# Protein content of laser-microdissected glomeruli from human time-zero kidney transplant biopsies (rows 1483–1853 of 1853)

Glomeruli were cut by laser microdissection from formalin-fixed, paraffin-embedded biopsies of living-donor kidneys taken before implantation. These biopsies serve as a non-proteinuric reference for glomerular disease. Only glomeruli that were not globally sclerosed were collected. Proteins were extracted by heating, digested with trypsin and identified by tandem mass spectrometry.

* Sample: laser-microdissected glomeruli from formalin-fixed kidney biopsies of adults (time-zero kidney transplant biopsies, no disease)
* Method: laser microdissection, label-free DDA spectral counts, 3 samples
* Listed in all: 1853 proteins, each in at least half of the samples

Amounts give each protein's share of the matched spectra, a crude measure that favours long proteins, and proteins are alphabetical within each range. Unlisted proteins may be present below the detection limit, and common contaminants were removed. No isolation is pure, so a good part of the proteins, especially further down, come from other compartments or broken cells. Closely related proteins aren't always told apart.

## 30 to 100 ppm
* ABCF1  usual location: cytoplasm and nucleus
* ABRAXAS2  usual location: cytoplasm and nucleus
* ACBD3  usual location: Golgi and mitochondrion
* ACOT1  usual location: cytoplasm and cytosol
* ACOT9  usual location: mitochondrion
* ACTR10  usual location: cytoplasm and cytoskeleton
* ADAMTSL4  usual location: secreted and extracellular space
* ADIPOQ  usual location: secreted
* ADK  usual location: nucleus and cytoplasm
* ADRM1  usual location: cytoplasm and nucleus
* ADSS2  usual location: cytoplasm and mitochondrion
* ALDH3B1  usual location: cell membrane
* ANP32E  usual location: cytoplasm and nucleus
* AP1B1  usual location: Golgi and cytoplasmic vesicle
* AP1G1  usual location: Golgi and cytoplasmic vesicle
* AP3S1  usual location: Golgi and cytoplasmic vesicle membrane
* APBA1  usual location: cytoplasm and perinuclear region
* API5  usual location: nucleus and cytoplasm
* APOD  usual location: secreted
* ARHGAP17  usual location: membrane and cytoplasm
* ARL1  usual location: Golgi and membrane
* ARPC5L  usual location: cytoplasm and cytoskeleton
* ASL
* ATG3  usual location: cytoplasm
* ATP1A2  usual location: membrane and cell membrane
* ATP1B3  usual location: apical cell membrane and basolateral cell membrane
* ATP2A3  usual location: nucleus and endoplasmic reticulum
* ATP5F1D  usual location: mitochondrion
* ATP5F1EP2  usual location: mitochondrion
* ATP5IF1  usual location: mitochondrion
* ATP5MF  usual location: mitochondrion
* ATP6V1H  usual location: cytoplasmic vesicle and clathrin-coated vesicle membrane
* BAIAP2  usual location: cytoplasm and membrane
* BAX  usual location: mitochondrion and cytoplasm
* BCL2L13  usual location: mitochondrion and nucleus
* BOLA2  usual location: cytoplasm and nucleus
* BRK1  usual location: cytoplasm and cytoskeleton
* BUB3  usual location: nucleus and chromosome
* C1QB  usual location: secreted and cell surface
* CACNA2D1  usual location: membrane and cell membrane
* CALB1
* CARHSP1  usual location: cytoplasm and p-body
* CASK  usual location: nucleus and cytoplasm
* CAV1  usual location: Golgi and cell membrane
* CCDC150
* CCDC22  usual location: endosome and cytoplasm
* CCDC93  usual location: early endosome
* CD109  usual location: cell membrane
* CD74  usual location: cell membrane and endoplasmic reticulum
* CD93  usual location: cell membrane
* CDC42BPA  usual location: cytoplasm and cell projection
* CDC42EP4  usual location: endomembrane system and cytoplasm
* CDS2  usual location: endoplasmic reticulum
* CDV3  usual location: cytoplasm
* CFD  usual location: secreted
* CFHR3  usual location: secreted
* CHCHD2  usual location: nucleus and mitochondrion
* CHMP4B  usual location: cytoplasm and cytosol
* CHMP6  usual location: endomembrane system and endosome membrane
* CHTOP  usual location: nucleus and nucleolus
* COASY  usual location: cytoplasm and mitochondrion
* COL7A1  usual location: secreted and extracellular space
* COMMD3  usual location: cytoplasm and nucleus
* COPS3  usual location: cytoplasm and nucleus
* COPS4  usual location: cytoplasm and nucleus
* COPS7A  usual location: cytoplasm and nucleus
* COPZ1  usual location: cytoplasm and Golgi
* CORO1A  usual location: cytoplasm and cytoskeleton
* COX6C  usual location: mitochondrion
* CPPED1  usual location: cytoplasm
* CRIP1
* CRYM  usual location: cytoplasm
* CUTA
* CXADR  usual location: cell membrane and basolateral cell membrane
* CYCS  usual location: mitochondrion
* DAD1  usual location: endoplasmic reticulum
* DDAH1
* DDI2  usual location: cytoplasm and cytosol
* DDX19A  usual location: cytoplasm and nucleus
* DES  usual location: cytoplasm and myofibril
* DFFA  usual location: cytoplasm
* DIABLO  usual location: mitochondrion and cytoplasm
* DLG1  usual location: cell membrane and basolateral cell membrane
* DNAJA1  usual location: membrane and cytoplasm
* DNAJB11  usual location: endoplasmic reticulum
* DNAJC3  usual location: endoplasmic reticulum
* DOCK6  usual location: cytoplasm and perinuclear region
* DPP3  usual location: cytoplasm and cytosol
* DTD1  usual location: nucleus and cytoplasm
* DTNA  usual location: cytoplasm and synapse
* DUT  usual location: nucleus and mitochondrion
* DYNC1I1  usual location: cytoplasm and chromosome
* ECI1  usual location: mitochondrion
* EEF1E1  usual location: cytoplasm and cytosol
* EFHD2  usual location: membrane raft
* EIF1  usual location: cytoplasm
* EIF1AY  usual location: cytoplasm
* EIF3G  usual location: cytoplasm and nucleus
* EIF5  usual location: cytoplasm
* EIF6  usual location: cytoplasm and nucleus
* EPDR1  usual location: lysosome and secreted
* EPN2  usual location: cytoplasm and cytoplasmic vesicle
* ERP29  usual location: endoplasmic reticulum and melanosome
* ETF1  usual location: cytoplasm
* EVL  usual location: cytoplasm and cytoskeleton
* EXOC2  usual location: midbody and midbody ring
* EXOC5  usual location: cytoplasm and midbody
* EXOC8  usual location: cytoplasm and perinuclear region
* F11R  usual location: cell junction and tight junction
* FAHD2A  usual location: mitochondrion
* FASN  usual location: cytoplasm and melanosome
* FAU  usual location: cytoplasm and nucleus
* FBL  usual location: nucleus and nucleolus
* FBLN2  usual location: secreted and extracellular space
* FCGRT  usual location: cell membrane and endosome membrane
* FCN3  usual location: secreted
* FDPS  usual location: cytoplasm
* FKBP2  usual location: endoplasmic reticulum
* FKBP4  usual location: cytoplasm and cytosol
* FLYWCH2
* FN3KRP
* FNBP1  usual location: cytoplasm and cytoskeleton
* G3BP2  usual location: cytoplasm and stress granule
* GAA  usual location: lysosome
* GARS1  usual location: cytoplasm and cell projection
* GATD1  usual location: secreted and early endosome
* GIT2
* GLRX3  usual location: cytoplasm and cytosol
* GLS  usual location: mitochondrion and cytoplasm
* GLUL  usual location: cytoplasm and cytosol
* GMFG
* GNAI1  usual location: nucleus and cytoplasm
* GNAI3  usual location: cytoplasm and cell membrane
* GNAO1  usual location: cell membrane and membrane
* GNL1
* GNS  usual location: lysosome
* GPNMB  usual location: cell membrane and melanosome membrane
* GPRC5A  usual location: cell membrane and cytoplasmic vesicle membrane
* GPS1  usual location: cytoplasm and nucleus
* GTF2I  usual location: cytoplasm and nucleus
* GYG1  usual location: cytoplasm and nucleus
* H1-4  usual location: nucleus and chromosome
* H2BC1  usual location: nucleus and chromosome
* HAAO  usual location: cytoplasm and cytosol
* HACD3  usual location: endoplasmic reticulum
* HDAC5  usual location: nucleus and cytoplasm
* HEBP2  usual location: cytoplasm and mitochondrion
* HLA-DPB1  usual location: cell membrane and endoplasmic reticulum
* HMGN2  usual location: nucleus and cytoplasm
* HMGN4  usual location: nucleus
* HPCAL1  usual location: membrane
* HSD17B8  usual location: mitochondrion
* IAH1
* IDH3B  usual location: mitochondrion
* IGFBP2  usual location: secreted
* IGHV1-69D  usual location: secreted and cell membrane
* IGHV3-21  usual location: secreted and cell membrane
* IGHV3-23  usual location: secreted and cell membrane
* IGHV3-7  usual location: secreted and cell membrane
* IGHV3-74  usual location: secreted and cell membrane
* IGKV1-39  usual location: secreted and cell membrane
* IGKV2-40  usual location: secreted and cell membrane
* IGKV3-11  usual location: secreted and cell membrane
* IGKV4-1  usual location: secreted and cell membrane
* IGLV3-19  usual location: secreted and cell membrane
* IGLV3-9  usual location: secreted and cell membrane
* ILDR2  usual location: endoplasmic reticulum and cell junction
* IMPDH2  usual location: cytoplasm and nucleus
* IPO5  usual location: cytoplasm and nucleus
* IPO7  usual location: cytoplasm and nucleus
* IQSEC1  usual location: cytoplasm and nucleus
* ISOC1
* ITGA2  usual location: membrane
* ITGA6  usual location: cell membrane
* JAM3  usual location: cell membrane and cell junction
* KRT19
* LAMTOR1  usual location: lysosome and late endosome membrane
* LCN2  usual location: secreted and cytoplasmic granule lumen
* LHPP  usual location: cytoplasm and nucleus
* LONP1  usual location: mitochondrion
* LPCAT2  usual location: endoplasmic reticulum and Golgi
* LRRFIP1  usual location: nucleus and cytoplasm
* LSM2  usual location: nucleus
* LSM3  usual location: nucleus
* LSR  usual location: cell membrane and cell junction
* LUC7L3  usual location: nucleus
* LUM  usual location: secreted and extracellular space
* LYPLA1  usual location: cytoplasm and cell membrane
* LYPLA2  usual location: cytoplasm
* MAP2  usual location: cytoplasm and cytoskeleton
* MARCKSL1  usual location: cytoplasm and cytoskeleton
* MBNL1  usual location: nucleus and cytoplasm
* MCAM  usual location: membrane
* MFAP2  usual location: secreted and extracellular space
* MFAP5  usual location: secreted and extracellular space
* MGMT  usual location: nucleus
* MINK1  usual location: cytoplasm and postsynaptic density
* MLEC  usual location: endoplasmic reticulum
* MPDZ  usual location: cell membrane and apical cell membrane
* MRI1  usual location: nucleus and cytoplasm
* MSI2  usual location: cytoplasm
* MTCH1  usual location: mitochondrion
* MYADM  usual location: membrane
* MYEF2  usual location: nucleus
* MYG1  usual location: nucleus and nucleoplasm
* MYO18A  usual location: Golgi and cytoplasm
* NAP1L4  usual location: nucleus and cytoplasm
* NCCRP1  usual location: cytoplasm
* NDNF  usual location: secreted
* NDUFA12  usual location: mitochondrion
* NDUFA2  usual location: mitochondrion
* NDUFA5  usual location: mitochondrion
* NDUFB7  usual location: mitochondrion
* NDUFB9  usual location: mitochondrion
* NDUFS5  usual location: mitochondrion
* NDUFS7  usual location: mitochondrion
* NDUFV2  usual location: mitochondrion
* NECAP2  usual location: cytoplasmic vesicle and clathrin-coated vesicle membrane
* NHLRC2  usual location: cytoplasm and cytosol
* NIPSNAP2  usual location: mitochondrion
* NOL3  usual location: nucleus and nucleolus
* NOMO1  usual location: endoplasmic reticulum
* NPR1  usual location: membrane
* NPTN  usual location: cell membrane and postsynaptic density
* NRM  usual location: nucleus
* NT5C  usual location: cytoplasm
* NUDC  usual location: cytoplasm and cytoskeleton
* NUP93  usual location: nucleus and nuclear pore complex
* OPA1  usual location: mitochondrion
* OPTN  usual location: cytoplasm and perinuclear region
* PABPN1  usual location: nucleus and cytoplasm
* PACSIN2  usual location: cytoplasm and cytoskeleton
* PAFAH1B3  usual location: cytoplasm
* PALM  usual location: cell membrane and cell projection
* PAPSS1
* PARD3  usual location: cytoplasm and endomembrane system
* PATJ  usual location: cell junction and tight junction
* PBLD
* PCNP  usual location: nucleus
* PDCD10  usual location: cytoplasm and Golgi
* PEF1  usual location: cytoplasm and endoplasmic reticulum
* PFDN2  usual location: nucleus and cytoplasm
* PIP4K2A  usual location: cell membrane and nucleus
* PIR  usual location: nucleus and cytoplasm
* PLAA  usual location: nucleus and cytoplasm
* PLEKHO2
* PLP2  usual location: membrane
* POGLUT3  usual location: endoplasmic reticulum
* POR  usual location: endoplasmic reticulum
* PPM1A  usual location: nucleus and cytoplasm
* PPP1CC  usual location: cytoplasm and nucleus
* PPP2R3A
* PPP5C  usual location: nucleus and cytoplasm
* PPT1  usual location: lysosome and secreted
* PRAF2  usual location: endosome membrane
* PRG2  usual location: secreted and cytoplasmic vesicle
* PRKRA  usual location: cytoplasm and perinuclear region
* PRPF40A  usual location: nucleus
* PRPF6  usual location: nucleus and nucleoplasm
* PRPS1
* PRRC2C  usual location: cytoplasm and stress granule
* PSMB7  usual location: cytoplasm and nucleus
* PSMD5
* PTBP3
* PTER  usual location: cytoplasm and cytosol
* PTPN11  usual location: cytoplasm and nucleus
* PVR  usual location: cell membrane and secreted
* PXDN  usual location: secreted and extracellular space
* PYM1  usual location: cytoplasm and nucleus
* RAB11FIP1  usual location: recycling endosome and cytoplasmic vesicle
* RAB18  usual location: endoplasmic reticulum and Golgi
* RAB5B  usual location: cell membrane and early endosome membrane
* RAB8A  usual location: cell membrane and Golgi
* RANBP3  usual location: cytoplasm and nucleus
* RARRES2  usual location: secreted
* RBM12B
* RBM25  usual location: nucleus and cytoplasm
* RBMS1  usual location: nucleus
* RCN1  usual location: endoplasmic reticulum
* RCN2  usual location: endoplasmic reticulum
* RHOG  usual location: cell membrane
* RMDN3  usual location: mitochondrion and cytoplasm
* RPL23A  usual location: cytoplasm and nucleus
* RPL31  usual location: cytoplasm
* RPL38  usual location: cytoplasm
* RPRD1B  usual location: nucleus
* RTN3  usual location: endoplasmic reticulum and Golgi
* RUFY1  usual location: early endosome membrane
* S100A13  usual location: cytoplasm and secreted
* SACM1L  usual location: endoplasmic reticulum and Golgi
* SAR1A  usual location: endoplasmic reticulum and Golgi
* SCAMP1  usual location: Golgi and recycling endosome membrane
* SDC2  usual location: membrane
* SEC24C  usual location: cytoplasmic vesicle and copii-coated vesicle membrane
* SEC61A1  usual location: endoplasmic reticulum
* SF3A2  usual location: nucleus
* SF3A3  usual location: nucleus
* SF3B4  usual location: nucleus
* SFXN1  usual location: mitochondrion
* SH3GL1  usual location: cytoplasm and early endosome membrane
* SLC25A12  usual location: mitochondrion
* SLC25A24  usual location: mitochondrion
* SLC27A3  usual location: mitochondrion
* SLC3A2  usual location: apical cell membrane and cell membrane
* SLC44A1  usual location: cell membrane and mitochondrion
* SMARCA2  usual location: nucleus
* SMC3  usual location: nucleus and chromosome
* SNAP23  usual location: cell membrane and synapse
* SNAPIN  usual location: membrane and cytoplasm
* SNRPA  usual location: nucleus
* SNRPA1  usual location: nucleus
* SNRPD1  usual location: cytoplasm and cytosol
* SNRPF  usual location: cytoplasm and cytosol
* SNX18  usual location: endomembrane system and endosome membrane
* SNX9  usual location: cytoplasmic vesicle membrane and cell membrane
* SRRM2  usual location: nucleus
* SRSF6  usual location: nucleus
* SRSF9  usual location: nucleus
* SSRP1  usual location: nucleus and nucleolus
* STAM2  usual location: cytoplasm and early endosome membrane
* STOML2  usual location: cell membrane and mitochondrion
* STT3A  usual location: endoplasmic reticulum
* STXBP3  usual location: cytoplasm and cytosol
* SUGT1  usual location: cytoplasm and nucleus
* SUMO2  usual location: nucleus and pml body
* SUPT16H  usual location: nucleus and chromosome
* SYNJ2BP  usual location: mitochondrion
* TAX1BP3  usual location: cytoplasm and nucleus
* TBC1D5  usual location: endosome membrane and cytoplasmic vesicle
* TBC1D9B  usual location: membrane
* TCERG1  usual location: nucleus
* TGOLN2  usual location: cell membrane and Golgi
* THEM6  usual location: secreted
* THRB  usual location: nucleus
* THY1  usual location: cell membrane
* TIAL1  usual location: nucleus and cytoplasm
* TM9SF4  usual location: membrane and Golgi
* TMED2  usual location: cytoplasmic vesicle membrane and cytoplasmic vesicle
* TMEM205  usual location: membrane
* TP53BP2  usual location: cytoplasm and perinuclear region
* TPM2  usual location: cytoplasm and cytoskeleton
* TRA2A  usual location: nucleus
* TRIP10  usual location: cytoplasm and cytoskeleton
* TSN  usual location: cytoplasm and nucleus
* TXLNA
* TXNL1  usual location: cytoplasm and nucleus
* U2AF2  usual location: nucleus
* UBE2D3  usual location: cell membrane and endosome membrane
* UBE2I  usual location: nucleus and cytoplasm
* UBE2M
* UBE2V2
* UBQLN2  usual location: cytoplasm and nucleus
* UBXN6  usual location: cytoplasm and cytosol
* UFL1  usual location: endoplasmic reticulum and cytoplasm
* UFM1  usual location: nucleus and cytoplasm
* UGDH
* UQCRB  usual location: mitochondrion
* USP7  usual location: nucleus and cytoplasm
* VBP1  usual location: cytoplasm and nucleus
* VPS26B  usual location: cytoplasm and membrane
* VTA1  usual location: cytoplasm and endosome membrane
* VTI1A  usual location: cytoplasmic vesicle and Golgi
* WASH2P  usual location: early endosome membrane and recycling endosome membrane
* WASHC2A  usual location: early endosome membrane and cell membrane
* WASHC5  usual location: cytoplasm and cytosol
* WDFY1  usual location: early endosome
* WDR37  usual location: cytoplasm and nucleus
* WFDC12  usual location: secreted
* XRN2  usual location: nucleus and nucleolus
* YKT6  usual location: cytoplasm and cytosol
* ZNF512  usual location: nucleus